Danio rerio heatr5b HEAT repeat-containing 5B

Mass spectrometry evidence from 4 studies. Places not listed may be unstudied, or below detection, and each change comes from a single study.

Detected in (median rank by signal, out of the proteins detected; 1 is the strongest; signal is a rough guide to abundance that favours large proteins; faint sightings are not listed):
PAC2 cells [#3700 of 6400 (1 study)]
sperm [#3200 of 4700 (1 study)]
larval trunk [#4500 of 6800 (1 study)]
embryo [#5100 of 7700 (1 study)]

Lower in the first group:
zebrafish PAC2 embryonic cell line cultured cells; day 28 (late stationary phase) vs day 4 (early exponential phase): 1.6-fold (n=3)